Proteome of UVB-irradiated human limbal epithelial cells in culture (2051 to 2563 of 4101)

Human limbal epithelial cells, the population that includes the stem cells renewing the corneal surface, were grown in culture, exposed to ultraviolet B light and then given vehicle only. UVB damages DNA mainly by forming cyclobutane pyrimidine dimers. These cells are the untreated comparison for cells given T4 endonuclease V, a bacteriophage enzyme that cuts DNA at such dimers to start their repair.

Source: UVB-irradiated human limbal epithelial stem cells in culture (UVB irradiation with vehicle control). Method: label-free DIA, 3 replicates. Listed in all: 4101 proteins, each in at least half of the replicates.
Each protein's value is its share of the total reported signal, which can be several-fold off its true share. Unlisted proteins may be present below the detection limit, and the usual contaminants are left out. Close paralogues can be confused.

MMAB: 65 ppm; IST1: 65 ppm; TUBGCP2: 65 ppm; DCXR: 65 ppm; KIF1B: 65 ppm; ABCC1: 65 ppm; TAOK3: 64 ppm; PSMG2: 64 ppm; CTPS2: 64 ppm; DNAJC13: 64 ppm; DDX54: 64 ppm; HBS1L: 64 ppm; NIBAN1: 64 ppm; CHORDC1: 64 ppm; MOB2: 64 ppm; HK2: 64 ppm; FTSJ3: 64 ppm; SNCA: 64 ppm; PSMB9: 64 ppm; GALK2: 64 ppm; RAB8B: 64 ppm; MEPCE: 64 ppm; STK11IP: 64 ppm; SDR16C5: 63 ppm; ALDH6A1: 63 ppm; FOCAD: 63 ppm; FAF1: 63 ppm; NCOA5: 63 ppm; SHTN1: 63 ppm; UPF2: 63 ppm.
LACTB2: 63 ppm; SLC35B2: 63 ppm; PROCR: 63 ppm; NOP16: 63 ppm; CD2AP: 63 ppm; FLAD1: 63 ppm; POFUT2: 63 ppm; GATB: 63 ppm; VRK1: 63 ppm; ARFGEF1: 63 ppm; PLAU: 63 ppm; CUL5: 63 ppm; TRIM16: 63 ppm; FUCA1: 63 ppm; RPRD1B: 63 ppm; HMBS: 63 ppm; ACSF3: 63 ppm; CPPED1: 63 ppm; SETD3: 63 ppm; EWSR1: 63 ppm; RIN1: 63 ppm; MIPEP: 63 ppm; TOM1L2: 62 ppm; VPS45: 62 ppm; PEDS1: 62 ppm; HGS: 62 ppm; GNA11: 62 ppm; MMUT: 62 ppm; TRIM4: 62 ppm; KPNA4: 62 ppm.
EHHADH: 62 ppm; DSC2: 62 ppm; VWA8: 62 ppm; VPS33A: 62 ppm; CCDC86: 62 ppm; CHMP3: 62 ppm; DUSP23: 62 ppm; VPS36: 62 ppm; LDLR: 62 ppm; NUCB2: 62 ppm; HSPA14: 62 ppm; TIPRL: 62 ppm; SEC11C: 61 ppm; NAPRT: 61 ppm; QNG1: 61 ppm; CPSF7: 61 ppm; PTGES2: 61 ppm; MRPL40: 61 ppm; BCCIP: 61 ppm; STAMBP: 61 ppm; SLC35A4: 61 ppm; NDUFS8: 61 ppm; PRPF3: 61 ppm; PDCD4: 61 ppm; ZNF622: 61 ppm; CD274: 61 ppm; HIF1AN: 61 ppm; SLC12A9: 61 ppm; PTDSS2: 61 ppm; PLXNB2: 61 ppm.
SLTM: 60 ppm; GNPAT: 60 ppm; TMEM179B: 60 ppm; LUC7L3: 60 ppm; TTC4: 60 ppm; MRPS11: 60 ppm; EXOC3: 60 ppm; ELMO3: 60 ppm; PGGT1B: 60 ppm; NAA25: 60 ppm; PEX14: 60 ppm; NEDD4: 60 ppm; HTATSF1: 60 ppm; POLDIP2: 60 ppm; CASP3: 60 ppm; CDC23: 60 ppm; HACD2: 60 ppm; CDK5RAP3: 59 ppm; MRPL41: 59 ppm; NCDN: 59 ppm; SPTLC2: 59 ppm; FLOT2: 59 ppm; MICALL1: 59 ppm; NCBP1: 59 ppm; INPP5K: 59 ppm; EML4: 59 ppm; UFSP2: 59 ppm; CAP2: 59 ppm; GBF1: 59 ppm; RFC5: 59 ppm.
PTPRF: 59 ppm; ABHD11: 59 ppm; FNTB: 59 ppm; CNOT1: 59 ppm; GOPC: 59 ppm; ARAP1: 59 ppm; SMC1A: 59 ppm; PHLDA2: 58 ppm; NDRG3: 58 ppm; BCAP29: 58 ppm; NLN: 58 ppm; PLEKHF2: 58 ppm; MPZL1: 58 ppm; SH3GLB2: 58 ppm; PKP2: 58 ppm; RBBP7: 58 ppm; REEP3: 58 ppm; RHOT2: 58 ppm; ALG1: 58 ppm; UFD1: 58 ppm; CHLSN: 58 ppm; SNW1: 58 ppm; KRR1: 58 ppm; PRPF4: 58 ppm; MAP1B: 58 ppm; PHPT1: 58 ppm; CDC123: 58 ppm; RARS2: 58 ppm; NEMF: 58 ppm; XPO5: 57 ppm.
CAPNS2: 57 ppm; STX4: 57 ppm; ARFGAP3: 57 ppm; THOC2: 57 ppm; UBE2H: 57 ppm; RAB38: 57 ppm; ASCC2: 57 ppm; TMEM70: 57 ppm; MGLL: 57 ppm; FBXO22: 57 ppm; PDHX: 57 ppm; TIMM21: 57 ppm; NFKB1: 57 ppm; FHOD1: 57 ppm; EIF2B3: 57 ppm; FMR1: 57 ppm; ATL2: 57 ppm; WDR12: 57 ppm; PIK3R4: 57 ppm; COMMD10: 57 ppm; BROX: 57 ppm; PPP2R5E: 57 ppm; OGFR: 57 ppm; HEXIM1: 56 ppm; PLCD1: 56 ppm; PNPLA6: 56 ppm; TCEA1: 56 ppm; SMARCA5: 56 ppm; RAB22A: 56 ppm; RELCH: 56 ppm.
WDR75: 56 ppm; THUMPD1: 56 ppm; ROCK2: 56 ppm; FASTKD5: 56 ppm; VPS52: 56 ppm; DNAJC16: 56 ppm; MECR: 56 ppm; TRAPPC5: 56 ppm; UBE2Q1: 56 ppm; IRS1: 56 ppm; BDH2: 56 ppm; PSME4: 56 ppm; EMC3: 56 ppm; WDR46: 56 ppm; EXOSC4: 56 ppm; SNTB2: 56 ppm; KDSR: 56 ppm; SNX27: 56 ppm; GSTZ1: 56 ppm; DDX27: 56 ppm; IK: 56 ppm; ILKAP: 56 ppm; ARHGEF7: 56 ppm; CCDC51: 56 ppm; TP63: 56 ppm; MRPL17: 55 ppm; CASP6: 55 ppm; YTHDC1: 55 ppm; FRYL: 55 ppm; MRPL18: 55 ppm.
CASK: 55 ppm; NUP54: 55 ppm; SUPV3L1: 55 ppm; NSA2: 55 ppm; TOR1B: 55 ppm; FAT1: 55 ppm; RLIG1: 55 ppm; HNRNPLL: 55 ppm; NAPG: 55 ppm; GFM2: 55 ppm; HECTD1: 55 ppm; PTK7: 55 ppm; STX7: 55 ppm; PRKRA: 55 ppm; AGFG1: 55 ppm; TMBIM6: 55 ppm; GCLC: 55 ppm; CRABP2: 55 ppm; TMEM63B: 54 ppm; TBC1D23: 54 ppm; STK38: 54 ppm; SLC44A1: 54 ppm; RABGEF1: 54 ppm; ADISSP: 54 ppm; CCDC25: 54 ppm; GAK: 54 ppm; ACTR1A: 54 ppm; CNPY2: 54 ppm; FKBP5: 54 ppm; RAB5B: 54 ppm.
EIF4G3: 54 ppm; CTSA: 54 ppm; GTF2F2: 54 ppm; RRP8: 54 ppm; WDR36: 54 ppm; COASY: 54 ppm; PPM1G: 54 ppm; ACAP2: 54 ppm; LRRC8C: 53 ppm; RFC2: 53 ppm; GCLM: 53 ppm; ACTL6A: 53 ppm; GALK1: 53 ppm; MYG1: 53 ppm; DGLUCY: 53 ppm; MOV10: 53 ppm; MIA3: 53 ppm; STAU1: 53 ppm; FUNDC2: 53 ppm; CHMP4A: 53 ppm; STX12: 53 ppm; CFL2: 53 ppm; NUP188: 53 ppm; OTUD6B: 53 ppm; CCDC90B: 53 ppm; ARHGAP5: 53 ppm; GHITM: 53 ppm; BRK1: 53 ppm; GALNT3: 53 ppm; RPA1: 53 ppm.
UBAP2L: 53 ppm; AKT1: 53 ppm; ATXN10: 53 ppm; LUZP1: 53 ppm; FMNL2: 53 ppm; SUPT6H: 53 ppm; HDAC1: 53 ppm; NDUFB6: 53 ppm; NDUFS6: 52 ppm; GNA13: 52 ppm; TXLNA: 52 ppm; ARMCX1: 52 ppm; SLC25A4: 52 ppm; PLEKHO2: 52 ppm; MTMR9: 52 ppm; WRNIP1: 52 ppm; TRAPPC6B: 52 ppm; PIP4P2: 52 ppm; DCUN1D1: 52 ppm; ADPRS: 52 ppm; CAMK2D: 52 ppm; NME4: 52 ppm; ATP5F1D: 52 ppm; BAIAP2: 52 ppm; NUP85: 52 ppm; GTF2F1: 52 ppm; GPAA1: 52 ppm; PAK4: 52 ppm; PPP2R5D: 52 ppm; GTPBP1: 52 ppm.
PREB: 52 ppm; IMP4: 52 ppm; GNL3: 51 ppm; VAPB: 51 ppm; SNX18: 51 ppm; PARP14: 51 ppm; INTS5: 51 ppm; SMAP1: 51 ppm; CTBS: 51 ppm; MGAT1: 51 ppm; SEC24D: 51 ppm; MTR: 51 ppm; VTI1B: 51 ppm; UBA5: 51 ppm; PTER: 51 ppm; EMC8: 51 ppm; THG1L: 51 ppm; DNAJC19: 51 ppm; MSH2: 51 ppm; CRAT: 51 ppm; KLC2: 51 ppm; PSTPIP2: 51 ppm; IBA57: 51 ppm; MBLAC2: 51 ppm; CBX5: 51 ppm; COG2: 51 ppm; TMED4: 51 ppm; TMEM214: 51 ppm; TIMMDC1: 51 ppm; MRPL34: 50 ppm.
MAP2K2: 50 ppm; WDR13: 50 ppm; TMEM192: 50 ppm; NUP37: 50 ppm; DOCK7: 50 ppm; SLC1A5: 50 ppm; WDR55: 50 ppm; MAN1B1: 50 ppm; ATP6AP2: 50 ppm; P3H1: 50 ppm; PDPR: 50 ppm; ODR4: 50 ppm; AKR7A2: 50 ppm; MALT1: 50 ppm; PRKCD: 50 ppm; TOMM40: 50 ppm; PDCD11: 50 ppm; DDX47: 50 ppm; CPSF6: 50 ppm; VPS33B: 50 ppm; UBXN6: 50 ppm; TPD52: 49 ppm; CLPTM1L: 49 ppm; PAK1IP1: 49 ppm; NT5DC1: 49 ppm; HSD17B8: 49 ppm; AGPAT5: 49 ppm; GIT1: 49 ppm; SMARCC1: 49 ppm; PDP1: 49 ppm.
CORO7: 49 ppm; EMC7: 49 ppm; WDR6: 49 ppm; YIPF4: 49 ppm; BCS1L: 49 ppm; UBR1: 49 ppm; MYO5A: 49 ppm; IGSF3: 49 ppm; ZC3H18: 49 ppm; AUP1: 48 ppm; ECI2: 48 ppm; MRPL43: 48 ppm; SCFD1: 48 ppm; RABL3: 48 ppm; OCRL: 48 ppm; ALG9: 48 ppm; ENOPH1: 48 ppm; OSBPL3: 48 ppm; NUMA1: 48 ppm; CMTR1: 48 ppm; RBM42: 48 ppm; HARS2: 48 ppm; METAP2: 48 ppm; MKRN2: 48 ppm; VPS53: 48 ppm; DOCK5: 48 ppm; EVPL: 48 ppm; NRBP1: 48 ppm; TOP2B: 48 ppm; GTF2I: 48 ppm.
BDH1: 48 ppm; NDUFV2: 48 ppm; FOXRED1: 47 ppm; LSM1: 47 ppm; SCYL1: 47 ppm; HDDC2: 47 ppm; DDX52: 47 ppm; MREG: 47 ppm; COPZ1: 47 ppm; CERT1: 47 ppm; ACAD11: 47 ppm; AGO2: 47 ppm; PARP12: 47 ppm; LYAR: 47 ppm; BAG3: 47 ppm; SRRM1: 47 ppm; CCDC22: 47 ppm; DIS3L2: 47 ppm; EIF2D: 47 ppm; ITGB5: 47 ppm; GPR107: 47 ppm; AP1G2: 47 ppm; NDUFA11: 47 ppm; STK25: 47 ppm; GNL2: 47 ppm; PFKFB2: 47 ppm; LGALS8: 47 ppm; LEMD3: 47 ppm; SLMAP: 46 ppm; FNDC3B: 46 ppm.
EXOSC7: 46 ppm; PUM1: 46 ppm; CUL4A: 46 ppm; PDCD5: 46 ppm; STXBP3: 46 ppm; CFAP20: 46 ppm; VIPAS39: 46 ppm; TAGLN3: 46 ppm; MRPL20: 46 ppm; ACSL1: 46 ppm; ARMCX3: 46 ppm; NUDT9: 46 ppm; HACL1: 46 ppm; METTL13: 46 ppm; CAMSAP2: 46 ppm; SLC25A20: 46 ppm; DAPP1: 46 ppm; DHX30: 46 ppm; AARSD1: 46 ppm; MGAT2: 46 ppm; DNAAF10: 46 ppm; ELAC2: 46 ppm; PGM2L1: 46 ppm; FAM83G: 46 ppm; NCK1: 46 ppm; WDR48: 46 ppm; CPT1A: 45 ppm; SPPL2A: 45 ppm; TMEM87A: 45 ppm; SF3B6: 45 ppm.
UTP4: 45 ppm; PPP1R21: 45 ppm; FBLIM1: 45 ppm; CORO2A: 45 ppm; NEK9: 45 ppm; CCDC93: 45 ppm; RAB11FIP5: 45 ppm; MAPK13: 45 ppm; COG5: 45 ppm; UBE2O: 45 ppm; COG6: 45 ppm; PUS1: 45 ppm; COL7A1: 45 ppm; ALDH16A1: 45 ppm; PLPBP: 45 ppm; L2HGDH: 45 ppm; MPDU1: 45 ppm; RINT1: 45 ppm; EFNB1: 45 ppm; THUMPD3: 45 ppm; NPEPL1: 45 ppm; GUSB: 45 ppm; LZTFL1: 45 ppm; NUBP2: 45 ppm; ACYP1: 45 ppm; TRIM32: 45 ppm; TP53BP1: 45 ppm; STEAP3: 45 ppm; SPHK1: 45 ppm; PGP: 45 ppm.
RMND1: 45 ppm; DDX20: 44 ppm; RRM1: 44 ppm; MPRIP: 44 ppm; TNC: 44 ppm; GTF2E1: 44 ppm; WBP2: 44 ppm; PEX16: 44 ppm; RIPK1: 44 ppm; PPP1R10: 44 ppm; PANK4: 44 ppm; STARD3NL: 44 ppm; CLIP2: 44 ppm; WIPI2: 44 ppm; VPS51: 44 ppm; DIAPH2: 44 ppm; SCYL2: 44 ppm; CYB5R2: 44 ppm; SH2D5: 44 ppm; DHX29: 44 ppm; GDAP2: 44 ppm; ABHD16A: 44 ppm; SLC37A3: 44 ppm; OGT: 44 ppm; ARHGEF10: 44 ppm; SNAP23: 44 ppm; FOXK1: 44 ppm; ENO2: 44 ppm; PPIL4: 44 ppm; RUFY1: 44 ppm.
CTBP1: 43 ppm; NCKIPSD: 43 ppm; HDHD2: 43 ppm.